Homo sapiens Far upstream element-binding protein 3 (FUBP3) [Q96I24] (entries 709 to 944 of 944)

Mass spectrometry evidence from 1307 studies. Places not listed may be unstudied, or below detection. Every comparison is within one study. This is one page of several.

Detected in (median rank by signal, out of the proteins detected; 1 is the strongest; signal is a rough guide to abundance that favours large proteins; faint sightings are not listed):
- skin  rank 1600 of 3400 (9 studies, middle half 1400 to 2300)
- SGBS preadipocytes  rank 1400 of 2600 (1 study)
- Huh7 cells (Homo sapiens with Poliovirus)  rank 1200 of 1800 (1 study)
- CD8+ CAR-T cells  rank 2300 of 6400 (1 study)
- left ventricle  rank 2100 of 5600 (4 studies, 1200 to 3300)
- LN-18 cells  rank 1400 of 2300 (1 study)
- hepatocyte spheroids  rank 1600 of 3200 (3 studies, 1500 to 1700)
- high-grade glioma  rank 1700 of 3500 (2 studies, 1300 to 2200)
- intracellular in epithelial cells (Pseudomonas aeruginosa with Homo sapiens)  rank 1900 of 4200 (1 study)
- anterior lens capsule  rank 2200 of 5500 (1 study)
- jejunal enterocytes  rank 2300 of 6200 (1 study)
- skin-derived mast cells  rank 1900 of 4100 (1 study)
- esophageal epithelium  rank 1500 of 2500 (1 study)
- monocyte-derived dendritic cells  rank 1400 of 2100 (1 study)
- metastatic pancreatic ductal adenocarcinoma tumor  rank 2500 of 7000 (1 study)
- CD4+ CAR-T cells  rank 2100 of 5100 (1 study)
- myocardium  rank 2300 of 6000 (1 study)
- CA1 region of hippocampus  rank 2200 of 5300 (1 study)
- uterine fluid  rank 1500 of 2400 (1 study)
- hepatocyte-like cells  rank 1800 of 3300 (1 study)
- heart left ventricle  rank 2600 of 6800 (2 studies, 2000 to 3200)
- MDA-MB-231-LM2 cells  rank 2300 of 5600 (1 study)
- prefrontal cortex  rank 2900 of 8500 (1 study)
- internal thoracic artery endothelial cells  rank 1700 of 3000 (1 study)
- thrombus  rank 1500 of 2300 (1 study)
- ascending colon  rank 1500 of 2300 (1 study)
- colon mucosa  rank 2000 of 3700 (4 studies, 1800 to 2100)
- ileum  rank 1900 of 3500 (1 study)
- MDA-MB-415 cells  rank 2100 of 4000 (1 study)
- kidney  rank 2000 of 3900 (5 studies, 700 to 2200)
- endometrium  rank 2100 of 4000 (1 study)
- entorhinal cortex  rank 2300 of 4800 (1 study)
- monocytes (Homo sapiens with Zika virus)  rank 1800 of 2800 (1 study)
- myospheres  rank 1700 of 2500 (1 study)
- hippocampus  rank 2400 of 4800 (3 studies, 2000 to 2600)
- blastocyst  rank 2600 of 5800 (1 study)
- podocytes  rank 1800 of 2900 (1 study)
- subcutaneous adipose tissue  rank 2400 of 4800 (2 studies, 2100 to 2600)
- adipocytes  rank 2100 of 3700 (2 studies, 2100 to 2200)
- white matter  rank 2400 of 4700 (2 studies, 1500 to 3400)
- femoral artery  rank 2200 of 3600 (1 study)
- substantia nigra  rank 2600 of 5000 (2 studies, 2200 to 3000)
- sperm  rank 2600 of 5000 (1 study)
- placenta barrier model  rank 3100 of 7000 (1 study)
- colon submucosa/wall  rank 2000 of 3000 (1 study)
- carotid atherosclerotic plaque  rank 2500 of 4400 (1 study)
- pancreatic stellate cells  rank 2400 of 4200 (1 study)
- temporal cortex  rank 2700 of 4800 (2 studies, 2600 to 2800)
- jejunal mucosa  rank 3100 of 6400 (1 study)
- cerebellum  rank 2500 of 3900 (1 study)
- hippocampal graft (Homo sapiens with Mus musculus)  rank 3600 of 7600 (1 study)
- 2-cell embryo  rank 3200 of 6100 (1 study)
- SCaBER cells  rank 3000 of 5400 (1 study)
- perirhinal cortex  rank 2900 of 4900 (1 study)
- cerebral cortex  rank 3200 of 5600 (3 studies, 2600 to 3700)
- intermediate monocytes  rank 2800 of 4100 (1 study)
- bile duct  rank 3000 of 4600 (1 study)
- HFFF-TERT fibroblasts (Homo sapiens with human cytomegalovirus)  rank 3400 of 5800 (1 study)
- testis  rank 3400 of 5700 (1 study)

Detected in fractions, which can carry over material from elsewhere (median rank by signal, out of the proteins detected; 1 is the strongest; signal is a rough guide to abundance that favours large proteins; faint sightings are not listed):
- KU812 cells, RNA-binding proteome  rank 30 of 1400 (1 study)
- HEK293F cells, nucleus  rank 210 of 5100 (1 study)
- SHEP21N cells, membranes  rank 180 of 3200 (1 study)
- P493-6 cells, membranes  rank 170 of 2700 (1 study)
- rhabdomyosarcoma cells, membranes  rank 220 of 4500 (1 study)
- HEK293 cells, Sarkosyl-soluble fraction  rank 250 of 3300 (1 study)
- HEK293 cells, chromatin  rank 290 of 4500 (1 study)
- IMR-90 cells, insoluble fraction  rank 380 of 7300 (1 study)
- Jurkat cells, nucleus  rank 210 of 1900 (1 study)
- RPE1 cells, chromatin  rank 350 of 4600 (1 study)
- K562 cells, NP-40-soluble fraction  rank 430 of 5400 (1 study)
- U2OS cells, nucleus  rank 300 of 2300 (2 studies, 220 to 390)
- foreskin fibroblasts, nucleus  rank 420 of 4500 (1 study)
- U2OS cells, chromatin  rank 390 of 3600 (2 studies, 360 to 410)
- kidney organoids, extracellular matrix  rank 380 of 3500 (1 study)
- frontal cortex, sarkosyl-insoluble fraction  rank 300 of 2100 (1 study)
- HAP1 cells, nucleus  rank 320 of 2400 (1 study)
- HEK293 cells, nucleoplasm  rank 400 of 3700 (2 studies, 250 to 550)
- kidney organoids, cellular fraction  rank 420 of 4100 (1 study)
- fibroblasts, nucleus (Homo sapiens with Murine respirovirus)  rank 540 of 6600 (1 study)
- fibroblasts, nucleus  rank 540 of 6600 (1 study)
- NCI-H358 cells in decellularized lung scaffold, extracellular matrix extract (Homo sapiens with Rattus norvegicus)  rank 360 of 3000 (1 study)
- fibroblasts, organelles  rank 570 of 6700 (1 study)
- engineered vascular tissue, ECM-enriched extract (guanidine)  rank 670 of 7800 (1 study)
- fibroblasts, organelles (Homo sapiens with Murine respirovirus)  rank 620 of 6700 (1 study)
- Huh7 cells, nucleus  rank 500 of 4200 (1 study)
- MDA-MB-231 cells, nucleus  rank 530 of 4600 (1 study)
- angular gyrus, sarkosyl-insoluble fraction  rank 690 of 7500 (1 study)
- HCT116 cells, nucleus  rank 450 of 3100 (4 studies, 110 to 750)
- A549 cells, nucleus  rank 320 of 1500 (1 study)
- NCI-H358 tumoroids, extracellular matrix extract  rank 420 of 2500 (1 study)
- KBM-7 cells, chromatin  rank 480 of 3200 (1 study)
- HEK293T cells, microsomes  rank 690 of 6400 (1 study)
- HEK293F cells, sucrose cushion pellet  rank 420 of 2000 (1 study)
- HEK293 cells, soluble fraction  rank 640 of 4300 (1 study)
- pancreatic cancer cell lines, cell surface  rank 600 of 3600 (1 study)
- HEK293T cells, gel filtration complex fractions  rank 410 of 1500 (1 study)
- engineered vascular tissue, soluble extract  rank 960 of 8100 (1 study)
- glioblastoma cells, mitochondria-associated membranes  rank 960 of 7500 (1 study)
- fetal cortex cerebroids, soluble ECM fraction  rank 640 of 2800 (1 study)
- SU-DHL-5 cells, chromatin  rank 760 of 3400 (1 study)
- pancreatic cancer cell lines, nucleus  rank 710 of 2800 (1 study)
- 16HBE14o- cells, microvesicles  rank 840 of 3800 (1 study)
- HEK293T cells, FUS droplets  rank 680 of 2400 (1 study)
- K562 cells, lysosomal insoluble fraction  rank 880 of 3600 (1 study)
- naive pluripotent stem cells, chromatin  rank 1100 of 5600 (1 study)
- U2OS cells, microtubule-enriched residue  rank 790 of 2800 (1 study)
- Huh7 cells, cytoplasm  rank 1100 of 5700 (1 study)
- H1299 cells, nuclear inclusions  rank 880 of 3300 (1 study)
- virions (Zaire ebolavirus with Homo sapiens)  rank 890 of 3300 (1 study)
- HBEC34-KT cells, culture medium  rank 1100 of 5000 (1 study)
- HEK293 cells, mitochondria  rank 1300 of 7000 (2 studies, 1100 to 1500)
- BLaER1 cells, chromatin  rank 1100 of 4800 (1 study)
- PC-3 cells, membranes  rank 1100 of 4600 (1 study)
- LAPC-4 cells, extracellular vesicles  rank 1200 of 5600 (1 study)
- HEK293F cells, cytoplasm  rank 1200 of 5700 (1 study)
- NCCIT cells, membranes  rank 960 of 3400 (1 study)
- cerebral cortex, microvessels  rank 1300 of 6100 (1 study)
- NGP cells, plasma membrane  rank 1300 of 5500 (1 study)
- iPSC-derived cardiac fibroblast matrix, decellularized extracellular matrix  rank 1500 of 5700 (1 study)
- fibroblasts, cytosol  rank 1700 of 6100 (1 study)
- IMR-90 cells, soluble fraction  rank 1900 of 7100 (1 study)

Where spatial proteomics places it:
- nucleus  U2OS cells, NCI-H1568 cells, NCI-H1975 cells, NCI-H2009 cells, NCI-H727 cells, Flp-In 293 cells, SGBS adipocytes, THP-1 cells

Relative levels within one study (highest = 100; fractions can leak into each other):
- neural progenitor cells 100, induced pluripotent stem cells 74, cortical neurons 24
- MM6 cells 100, Mono-Mac-6 cells 97, UT-7 cells 94, KG-1a cells 87, down to ME-1 cells 38
- A375 cells 100, G-361 cells 75, RPMI-7951 cells 68, SH-4 cells 51, down to SK-MEL-1 cells 32
- SU.86.86 cells 100, KYSE-270 cells 86, TT cells 60, COR-L24 cells 28
- embryonic stem cells 100, 2102Ep cells 74, foreskin fibroblasts 34
- PNT2 cells membranes 100, SK-BR-3 cells membranes 35
- SNU-182 cells 100, Huh7 cells 95, Hep3B cells 87, HuH-1 cells 80, down to HLF cells 41
- Panc 10.05 cells 100, MIA PaCa-2 cells 79, HPAC cells 52, AsPC-1 cells 51, down to PANC-1 cells 45
- SNU-182 cells 100, Huh7 cells 96, Hep3B cells 87, HuH-1 cells 81, down to HLF cells 41
- A2780 cells 100, NIH:OVCAR-3 cells 95, ES-2 cells 89, IGROV1 cells 80, down to JHOC-5 cells 40
- fractions of neural stem cells: nucleus 100, whole 27, cytosol 15
- fractions of HEK293T cells: microsomes 100, whole 96, REEP5-positive ER membrane vesicles 42
- fractions of MDA-MB-231 cells: small extracellular vesicles 100, blebbisomes 62, motile vesicles 44

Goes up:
- surgically resected breast tissue from patients with triple-negative breast cancer | triple-negative breast tumor vs matched adjacent non-tumor tissue | 1.8× (n=9)
- colon tissue from colorectal cancer patients | colorectal cancer tumor vs adjacent normal tissue | 1.7× (n=45)
- secreted proteins in conditioned medium of cultured human cells | STM METTL3 inhibitor vs DMSO | 1.4× (n=4)
- human neocortex-derived neuroepithelial stem cell cultures | 30 days of differentiation vs undifferentiated stem cells | 1.6× (n=3)
- human neocortex-derived neuroepithelial stem cell cultures | 60 days of differentiation vs undifferentiated stem cells | 1.6× (n=3)
- human neocortex-derived neuroepithelial stem cell cultures | 90 days of differentiation vs undifferentiated stem cells | 1.7× (n=3)
- esophageal biopsies from humans | Barrett's esophagus vs normal esophagus | 4.7× (n=5)
- nuclear fraction of primary human foreskin fibroblasts | HSV-1 RF (3 h) vs mock | 1.6× (n=3)
- culture medium of human HaCaT keratinocytes | V8 protease (24 h) vs vehicle control | 5.8× (n=5)
- urea-soluble insoluble fraction of human HEK293 cells transfected with huntingtin exon 1 constructs | Httex1 72Q vs Httex1 16Q | 3.9× (n=3)
- urea-soluble insoluble fraction of human HEK293 cells transfected with huntingtin exon 1 constructs | Httex1 72Q-GFP vs GFP alone | 2× (n=3)
- mitochondria isolated from human HEK293 cells | GTPBP8 knockout vs wild type | 2× (n=3)
- human HT-29 colorectal adenocarcinoma cells | 50 µM mitragynine (24 h) vs DMSO vehicle | 1.5× (n=5)
- induced hepatocytes differentiated from human iPSCs in culture vs human induced pluripotent stem cells | induced hepatocytes vs iPSCs, both control | 2.1× (n=5)
- human Ff-I01 iPSCs differentiated into hepatocyte-like cells in 2D culture | day 7 of differentiation vs day 0 iPSCs | 1.3× (n=3)
- human Ff-I01 iPSCs differentiated into hepatocyte-like cells in 2D culture | day 13 of differentiation vs day 0 iPSCs | 1.7× (n=3)
- human Ff-I01 iPSCs differentiated into hepatocyte-like cells in 2D culture | day 17 of differentiation vs day 0 iPSCs | 1.7× (n=2)
- monocyte-derived myeloid cells from healthy human blood donors vs monocytes from healthy human blood donors | M1 macrophages vs monocytes | 2× (n=3)
- monocyte-derived myeloid cells from healthy human blood donors vs monocytes from healthy human blood donors | M2 macrophages vs monocytes | 2.1× (n=3)
- human MHH-ES-1 Ewing sarcoma cells with doxycycline-inducible EWSR1-FLI1 shRNA | doxycycline-induced EWSR1-FLI1 knockdown vs untreated | 1.6× (n=3)
- formalin-fixed paraffin-embedded pancreas tissue from people | acinar cell carcinoma vs normal | 4.7× (n=9)
- formalin-fixed paraffin-embedded pancreas tissue from people | pancreatoblastoma vs normal | 3.5× (n=9)
- formalin-fixed paraffin-embedded pancreas tissue from people | pancreatic ductal adenocarcinoma vs normal | 2× (n=9)
- formalin-fixed paraffin-embedded soft tissue sarcoma tumours from patients | synovial sarcoma vs undifferentiated pleomorphic sarcoma | 1.7× (n=8)
- laser-microdissected grey matter of temporal cortex from human post-mortem brain | semantic dementia vs non-demented controls | 1.7× (n=22)
- tissue-engineered human veins | reconditioning with whole blood vs decellularized | 1.4× (n=15)

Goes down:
- human 22Rv1 prostate cancer cells vs human RWPE-1 benign prostate epithelial cells | 22Rv1 prostate cancer cells vs benign RWPE-1 cells, both in MEM | 1.7× (n=3)
- human bone marrow-derived mesenchymal stromal cells expanded in culture | adipogenic differentiation (14 days) vs undifferentiated | 1.7× (n=5)
- brain organoids derived from human induced pluripotent stem cells | prototypic OROV BeAn infection vs mock | 1.7× (n=3)
- brain organoids derived from human induced pluripotent stem cells | novel reassortant OROV infection vs mock | 1.7× (n=3)
- human cerebral organoids derived from stem cells | day 70 vs day 0 of differentiation | 1.6× (n=4)
- human cerebral organoids derived from stem cells | day 120 vs day 0 of differentiation | 1.7× (n=4)
- cortical neurons differentiated from human induced pluripotent stem cells vs neural progenitor cells differentiated from human induced pluripotent stem cells | neurons vs neural progenitor cells | 4.2× (n=6)
- 10-week cortical organoids differentiated from human induced pluripotent stem cells vs human induced pluripotent stem cells (UCLiOO017-A-1 line) | cortical organoids (IDMA medium) vs undifferentiated iPSCs | 6.6× (n=3)
- 10-week cortical organoids differentiated from human induced pluripotent stem cells vs human induced pluripotent stem cells (UCLiOO017-A-1 line) | cortical organoids (BrainPhys medium) vs undifferentiated iPSCs | 16× (n=3)
- human HCT116 colorectal cancer cells | BRG1 knockout after 8 months vs early time point | 1.4× (n=2)
- human HEK-293 cells with a doxycycline-inducible GFP-TDP-43 wild type transgene | doxycycline induction of GFP-TDP-43 wild type vs uninduced | 1.6× (n=4)
- human induced pluripotent stem cells undergoing hepatogenic differentiation | day 20 of HC3X differentiation vs day 0 undifferentiated | 2.3× (n=4)
- human HL-60 cells | ATRA (10 µM, 72 h) vs no ATRA, wild type | quantified only in WT 72 h (n=2)
- human hiPSC-derived Ngn2-induced neurons vs human hiPSCs | Ngn2-induced neurons (18 days) vs hiPSCs | 2× (n=2)
- human H9 embryonic stem cell-derived induced neurons at day 12 of differentiation | FAM134C-GFP rescue vs double knockout without rescue | 1.5× (n=3)
- human iPSC-derived cells carrying doxycycline-inducible NGN2, cultured feeder-free | day 7 of neuronal induction vs undifferentiated iPSCs | 2× (n=3)
- human iPSC-derived cells carrying doxycycline-inducible NGN2, cultured feeder-free | day 14 of neuronal induction vs undifferentiated iPSCs | 2.1× (n=3)
- human iPSC-derived cardiomyocytes | day 60 vs day 5 of maturation, cTnC D65A mutant | 12× (n=3)
- human KOLF2.1J iPSCs differentiated into neurons in culture | day 10 of neuronal differentiation vs undifferentiated iPSCs | 2.4× (n=5)
- human KOLF2.1J iPSCs differentiated into neurons in culture | day 14 of neuronal differentiation vs undifferentiated iPSCs | 3.5× (n=5)
- human KOLF2.1J iPSCs differentiated into neurons in culture | day 21 of neuronal differentiation vs undifferentiated iPSCs | 4.9× (n=5)
- human KOLF2.1J iPSCs differentiated into neurons in culture | day 28 of neuronal differentiation vs undifferentiated iPSCs | 5.7× (n=5)
- human jejunal enteroids derived from adult stem cells | apical-out suspension culture vs Matrigel culture, both in differentiation medium for 6 days | 1.5× (n=4)
- NP-40-soluble proteins of human K562 cells | heat shock (3 h recovery) vs mock shock | 1.3× (n=3)
- lysosomes isolated by Lyso-IP from human K562 CRISPRi cells (total lysosomal extract) | MYLIP knockdown vs non-targeting control | 1.3× (n=3)
- human KM-12 colorectal cancer cells | 100 nM CG-428 (2 h) vs DMSO | 1.6× (n=3)
- immortalized human KM155C25 skeletal muscle satellite cells | differentiation day 4 (96 h) vs proliferating myoblasts (day -1) | 1.3× (n=3)
- RIPA-insoluble protein fraction of human liver tissue | severe alcohol-related hepatitis vs healthy liver | 2.2× (n=11)
- human LNCaP prostate cancer cells vs human RWPE-1 benign prostate epithelial cells | LNCaP prostate cancer cells vs benign RWPE-1 cells, both in MEM | 2.2× (n=3)
- human LUHMES cells differentiated towards neurons in culture | day 15 of differentiation vs day 0, wild type | 1.6× (n=3)
- human MCF-7 breast cancer cells FACS-sorted from 3D spheroids | co-culture with neural progenitor cells vs spheroids alone | 1.4× (n=4)
- iPSC-derived neural stem cells from human donors | 3D neurosphere culture vs 2D monolayer culture | 1.4× (n=5)
- human PaTu-8902 pancreatic cancer cells | 5 uM brequinar (7 days) vs DMSO | 1.3× (n=3)
- human PC3 prostate cancer cells vs human RWPE-1 benign prostate epithelial cells | PC3 prostate cancer cells vs benign RWPE-1 cells, both in MEM | 2.1× (n=3)
- sonicate fluid from arthroplasty components removed at revision surgery from people | periprosthetic joint infection vs non-infectious arthroplasty failure | 2× (n=24)
- laser-microdissected formalin-fixed post-mortem human brain tissue | MS chronic inactive lesion vs control white matter | quantified only in control white matter (n=3)
- human WI-38 fibroblast cells | aging vs control | 1.4×

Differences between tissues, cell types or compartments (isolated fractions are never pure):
- Homo sapiens | embryonal carcinoma cells vs foreskin fibroblasts | 2.3× higher (n=3)
- Homo sapiens CD4+ T cells | nucleus vs cytosol, resting cells | 2.4× higher (n=3)
- microdissected layers of human developing neocortex | cortical plate vs ventricular zone | 2.9× lower (n=4, technical repeats)
- Homo sapiens cultured cells | nucleus vs cytoplasm in mock-infected cells | 12× higher (n=4)
- Homo sapiens | embryonic stem cells vs foreskin fibroblasts | 3× higher (n=3)
- Homo sapiens foreskin fibroblasts | nuclear vs cytoplasmic fraction, mock-infected | 8× higher (n=3)
- Homo sapiens HEK293F cells | nuclear fraction vs cytoplasmic fraction | 8.7× higher (n=4)
- Homo sapiens | HUVECs vs iPSCs | 1.9× lower (n=3)
- Homo sapiens iPSC-derived cortical neurons | neurites vs somata, wild-type ZNF804A | 2.2× lower (n=5)
- extracellular vesicles from conditioned medium of human Jurkat cells | 30,000 g pellet vs 10,000 g pellet | 1.8× lower (n=3)
- extracellular vesicles from conditioned medium of human Jurkat cells | 100,000 g pellet vs 10,000 g pellet | 2.1× lower (n=3)
- extracellular vesicles from human MDA-MB-231 breast cancer cells | MoVes vs small EVs | 2.1× lower (n=3)
- human neural stem cells | nucleus vs whole cell input | 3.6× higher (n=4)
- human neural stem cells | nucleus vs cytosol | 6.6× higher (n=4)
- Homo sapiens | hSYN1::dTomato+ neurons vs SOX2::EGFP+ progenitors at day 40 | 1.5× lower (n=3)
- Homo sapiens | hSYN1::dTomato+ neurons vs SOX2::EGFP+ progenitors at day 60 | 1.8× lower (n=3)
- Homo sapiens | hSYN1::dTomato+ neurons vs SOX2::EGFP+ progenitors at day 90 | 1.8× lower (n=3)
- Homo sapiens | hSYN1::dTomato+ neurons vs SOX2::EGFP+ progenitors at day 120 | 1.7× lower (n=3)
- Homo sapiens | stroma vs tumor epithelium | 2× lower (n=15)
- Homo sapiens | PC3 vs 22RV1 cells, both vehicle controls in full medium | 1.9× lower (n=2)
- Homo sapiens trophectoderm stem cells | extracellular vesicles vs whole cell lysate | 2.8× lower (n=6)

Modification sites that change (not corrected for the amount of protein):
- K32 acetylation (Q96I24): human HAP1 cells | HDAC3 knockout with catalytically inactive HDAC3 vs wild type | 1.9× higher (n=3)
- K87 acetylation (Q96I24): human HAP1 cells | HDAC3 knockout with catalytically inactive HDAC3 vs wild type | 1.6× higher (n=3)
- S162 phosphorylation (Q96I24): human DLD-1 cells | 10% serum (10 min) vs untreated | 2.6× lower (n=4)
- S255 phosphorylation (Q96I24): human BT-474 cells | 10% serum (10 min) vs untreated | 1.7× higher (n=4)
- S296 phosphorylation (Q96I24): human NCI-H358 lung cancer cells | MRTX1257 (72 h) vs DMSO | 1.5× lower (n=4)
- S347 phosphorylation (Q96I24): human PANC-1 pancreatic carcinoma cells | vvDD-IL2 vaccinia virus infection vs mock | 1.7× higher (n=4)
- S569 phosphorylation (Q96I24): human BE(2)-C MYCN-amplified neuroblastoma cells | MitoQ vs untreated | 3.4× higher (n=3)
- S569 phosphorylation (Q96I24): human retinal pigment epithelial cells | USP7 inhibitor (4 h) vs untreated | 1.3× lower (n=2)
- S569 phosphorylation (Q96I24): human RPE1 epithelial cells | DYRK1B-SFB overexpression (doxycycline, 36 h) vs DYRK1B control line | 1.6× higher (n=2)
- S569 phosphorylation (Q96I24): human U2OS osteosarcoma cells | ionizing irradiation vs untreated, RNA-Bee lysis | 1.8× higher (n=3)
- T43 phosphorylation (Q96I24): human HaCaT cells | 10% serum (10 min) vs untreated | 12× higher (n=4)
- T76 phosphorylation (Q96I24): human BT-474 cells | 10% serum (10 min) vs untreated | 15× lower (n=4)
- T76 phosphorylation (Q96I24): human coronary artery endothelial cells in culture | VEGFA (5 min) vs untreated | 4.3× higher (n=4)
- T76 phosphorylation (Q96I24): human HaCaT cells | 10% serum (10 min) vs untreated | 11× higher (n=4)
- Y53 phosphotyrosine (Q96I24): human TMD8 lymphoma cells expressing BTK | BTK L528W vs wild-type BTK, both DMSO-treated | 1.6× lower (n=2)
- Y53 phosphotyrosine (Q96I24): human TMD8 lymphoma cells expressing BTK | pirtobrutinib vs DMSO in wild-type BTK cells | 1.7× lower (n=2)
- Y53 phosphotyrosine (Q96I24): human TMD8 lymphoma cells expressing BTK | pirtobrutinib vs DMSO in BTK L528W cells | 3× lower (n=3)